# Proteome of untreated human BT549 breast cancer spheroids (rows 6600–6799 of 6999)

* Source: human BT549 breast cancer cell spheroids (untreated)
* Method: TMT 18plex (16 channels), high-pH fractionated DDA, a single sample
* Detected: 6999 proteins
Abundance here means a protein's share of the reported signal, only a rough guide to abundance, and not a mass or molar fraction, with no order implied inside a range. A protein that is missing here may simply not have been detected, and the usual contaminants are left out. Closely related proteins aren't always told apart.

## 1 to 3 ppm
* ABCC11 ATP-binding cassette sub-family C member 11
* ABCD4 Lysosomal cobalamin transporter ABCD4
* ABHD13 Protein ABHD13
* ABLIM3 Actin-binding LIM protein 3
* ACTR5 Actin-related protein 5
* ADAMTS15 A disintegrin and metalloproteinase with thrombospondin motifs 15
* ADAT1 tRNA-specific adenosine deaminase 1
* ADAT2 tRNA-specific adenosine deaminase 2
* ADSS1 Adenylosuccinate synthetase isozyme 1
* AFG1L AFG1-like ATPase
* AKR1B15 Aldo-keto reductase family 1 member B15
* ALKBH7 Alpha-ketoglutarate-dependent dioxygenase alkB homolog 7, mitochondrial
* AMACR Alpha-methylacyl-CoA racemase
* AMD1 S-adenosylmethionine decarboxylase proenzyme
* ANAPC4 Anaphase-promoting complex subunit 4
* ANKRD11 Ankyrin repeat domain-containing protein 11
* ANKRD35 Ankyrin repeat domain-containing protein 35
* ANKS3 Ankyrin repeat and SAM domain-containing protein 3
* ARHGAP39 Rho GTPase-activating protein 39
* ARHGAP42 Rho GTPase-activating protein 42
* ATAD2B ATPase family AAA domain-containing protein 2B
* ATG4C Cysteine protease ATG4C
* ATP2B2 Plasma membrane calcium-transporting ATPase 2
* ATXN7 Ataxin-7
* BAP1 Ubiquitin carboxyl-terminal hydrolase BAP1
* BBS7 BBSome complex member BBS7
* BCOR BCL-6 corepressor
* BCORL1 BCL-6 corepressor-like protein 1
* BORCS5 BLOC-1-related complex subunit 5
* BRCA1 Breast cancer type 1 susceptibility protein
* BRPF1 Peregrin
* CCDC85B Coiled-coil domain-containing protein 85B
* CDC45 Cell division control protein 45 homolog
* CDH2 Cadherin-2
* CEP63 Centrosomal protein of 63 kDa
* CMTM4 CKLF-like MARVEL transmembrane domain-containing protein 4
* CNST Consortin
* CORO2A Coronin-2A
* CPEB4 Cytoplasmic polyadenylation element-binding protein 4
* CSPP1 Centrosome and spindle pole-associated protein 1
* CTSO Cathepsin O
* DALRD3 DALR anticodon-binding domain-containing protein 3
* DAPK1 Death-associated protein kinase 1
* DCAF11 DDB1- and CUL4-associated factor 11
* DNAAF2 Protein kintoun
* DNAJC14 DnaJ homolog subfamily C member 14
* DNAJC17 DnaJ homolog subfamily C member 17
* DPY30 Protein dpy-30 homolog
* DTL Denticleless protein homolog
* DTNB Dystrobrevin beta
* DYNLL1 Dynein light chain 1, cytoplasmic
* FADS3 Fatty acid desaturase 3
* FAM234B Protein FAM234B
* FAM50B Protein FAM50B
* FBXO33 F-box only protein 33
* FBXO9 F-box only protein 9
* FOXP1 Forkhead box protein P1
* FSAF1 40S small subunit processome assembly factor 1
* FYN Tyrosine-protein kinase Fyn
* GBA2 Non-lysosomal glucosylceramidase
* GID4 Glucose-induced degradation protein 4 homolog
* GLUD2 Glutamate dehydrogenase 2, mitochondrial
* GNA15 Guanine nucleotide-binding protein subunit alpha-15
* GNPTG N-acetylglucosamine-1-phosphotransferase subunit gamma
* GPALPP1 GPALPP motifs-containing protein 1
* GUF1 Translation factor GUF1, mitochondrial
* GYG2 Glycogenin-2
* H1-6 Histone H1t
* HEMK2 Methyltransferase HEMK2
* HSF2 Heat shock factor protein 2
* HSPA12B Heat shock 70 kDa protein 12B
* INPP5A Inositol polyphosphate-5-phosphatase A
* INPP5F Phosphatidylinositide phosphatase SAC2
* IPPK Inositol-pentakisphosphate 2-kinase
* ITPKB Inositol-trisphosphate 3-kinase B
* JMJD8 JmjC domain-containing protein 8
* KANSL3 KAT8 regulatory NSL complex subunit 3
* KBTBD6 Kelch repeat and BTB domain-containing protein 6
* KCTD21 BTB/POZ domain-containing protein KCTD21
* KIAA0586 Protein TALPID3
* KLHDC10 Kelch domain-containing protein 10
* KNL1 Outer kinetochore KNL1 complex subunit KNL1
* KRIT1 Krev interaction trapped protein 1
* LAMA3 Laminin subunit alpha-3
* LAMB3 Laminin subunit beta-3
* LRIG2 Leucine-rich repeats and immunoglobulin-like domains protein 2
* LRP11 Low-density lipoprotein receptor-related protein 11
* LRRC8E Volume-regulated anion channel subunit LRRC8E
* MAOA Amine oxidase [flavin-containing] A
* MEX3A RNA-binding protein MEX3A
* Mgu Uroporphyrinogen-III synthase
* MIS18BP1 Mis18-binding protein 1
* MMP16 Matrix metalloproteinase-16
* MON1A Vacuolar fusion protein MON1 homolog A
* MSANTD2 Myb/SANT-like DNA-binding domain-containing protein 2
* MTG1 Mitochondrial ribosome-associated GTPase 1
* MTMR11 Myotubularin-related protein 11
* MUC19 Mucin-19
* MUC5AC Mucin-5AC
* MYH2 Myosin-2
* NCKAP5L Nck-associated protein 5-like
* NEK4 Serine/threonine-protein kinase Nek4
* NFATC3 Nuclear factor of activated T-cells, cytoplasmic 3
* NFE2L1 Endoplasmic reticulum membrane sensor NFE2L1
* NGEF Ephexin-1
* NRGN Neurogranin
* NUDT4B Diphosphoinositol polyphosphate phosphohydrolase NUDT4B
* OMA1 Metalloendopeptidase OMA1, mitochondrial
* OTUB2 Ubiquitin thioesterase OTUB2
* PAN2 PAN2-PAN3 deadenylation complex catalytic subunit PAN2
* PASK PAS domain-containing serine/threonine-protein kinase
* PAXIP1 PAX-interacting protein 1
* PCNX3 Pecanex-like protein 3
* PDXP Chronophin
* PEX11A Peroxisomal membrane protein 11A
* PHF20 PHD finger protein 20
* PIGG GPI ethanolamine phosphate transferase 2, catalytic subunit
* PIGN GPI ethanolamine phosphate transferase 1
* PISD Phosphatidylserine decarboxylase proenzyme, mitochondrial
* PKP1 Plakophilin-1
* PLXNA2 Plexin-A2
* PLXNA4 Plexin-A4
* POC1B POC1 centriolar protein homolog B
* POLK DNA polymerase kappa
* PPP2R2D Serine/threonine-protein phosphatase 2A 55 kDa regulatory subunit B delta isoform
* PPP3CC Serine/threonine-protein phosphatase 2B catalytic subunit gamma isoform
* PRAG1 Inactive tyrosine-protein kinase PRAG1
* PRKAG2 5'-AMP-activated protein kinase subunit gamma-2
* PRKCE Protein kinase C epsilon type
* PSEN2 Presenilin-2
* PSMB10 Proteasome subunit beta type-10
* PSRC1 Proline/serine-rich coiled-coil protein 1
* PTPRE Receptor-type tyrosine-protein phosphatase epsilon
* PUS10 tRNA pseudouridine synthase Pus10
* RAB11FIP4 Rab11 family-interacting protein 4
* RAB28 Ras-related protein Rab-28
* RAB39B Ras-related protein Rab-39B
* RAD54L2 Helicase ARIP4
* RAPGEF1 Rap guanine nucleotide exchange factor 1
* RFTN1 Raftlin
* RGS12 Regulator of G-protein signaling 12
* RIPK4 Receptor-interacting serine/threonine-protein kinase 4
* RMI1 RecQ-mediated genome instability protein 1
* RPP25L Ribonuclease P protein subunit p25-like protein
* RPUSD1 RNA pseudouridylate synthase domain-containing protein 1
* SAPCD2 Suppressor APC domain-containing protein 2
* SECISBP2L Selenocysteine insertion sequence-binding protein 2-like
* SERPINB5 Serpin B5
* SH3YL1 SH3 domain-containing YSC84-like protein 1
* SHQ1 Protein SHQ1 homolog
* SHROOM3 Protein Shroom3
* SIPA1L2 Signal-induced proliferation-associated 1-like protein 2
* SIPA1L3 Signal-induced proliferation-associated 1-like protein 3
* SLC12A6 Solute carrier family 12 member 6
* SLC25A23 Mitochondrial adenyl nucleotide antiporter SLC25A23
* SLC25A38 Mitochondrial glycine transporter
* SLC39A1 Zinc transporter ZIP1
* SLC9A8 Sodium/hydrogen exchanger 8
* SLX4 Structure-specific endonuclease subunit SLX4
* SNAPC3 snRNA-activating protein complex subunit 3
* SOX13 Transcription factor SOX-13
* SPA17 Sperm surface protein Sp17
* SPATA2 Spermatogenesis-associated protein 2
* SPTB Spectrin beta chain, erythrocytic
* SRF Serum response factor
* STN1 CST complex subunit STN1
* STON1 Stonin-1
* SULT1A4 Sulfotransferase 1A4
* TARBP2 RISC-loading complex subunit TARBP2
* TCAF2 TRPM8 channel-associated factor 2
* TEDC1 Tubulin epsilon and delta complex protein 1
* TET2 Methylcytosine dioxygenase TET2
* TIGD2 Tigger transposable element-derived protein 2
* TMC4 Voltage-gated chloride channel TMC4
* TMEM168 Transmembrane protein 168
* TNK2 Activated CDC42 kinase 1
* TNRC6C Trinucleotide repeat-containing gene 6C protein
* TRAF3 TNF receptor-associated factor 3
* TSTD2 Thiosulfate sulfurtransferase/rhodanese-like domain-containing protein 2
* TUBGCP5 Gamma-tubulin complex component 5
* TUBGCP6 Gamma-tubulin complex component 6
* TYW5 tRNA wybutosine-synthesizing protein 5
* UBN2 Ubinuclein-2
* UPF3A Regulator of nonsense transcripts 3A
* USF2 Upstream stimulatory factor 2
* WWC1 Protein KIBRA
* XPA DNA repair protein complementing XP-A cells
* ZBTB7A Zinc finger and BTB domain-containing protein 7A
* ZFP42 Zinc finger protein 42 homolog
* ZGRF1 5'-3' DNA helicase ZGRF1
* ZKSCAN8 Zinc finger protein with KRAB and SCAN domains 8
* ZNF14 Zinc finger protein 14
* ZNF274 Neurotrophin receptor-interacting factor homolog
* ZNF277 Zinc finger protein 277
* ZNF317 Zinc finger protein 317
* ZNF319 Zinc finger protein 319
* ZNF521 Zinc finger protein 521
* ZNF646 Zinc finger protein 646
* ZNF93 Zinc finger protein 93
* ZSCAN5DP Putative zinc finger and SCAN domain-containing protein 5D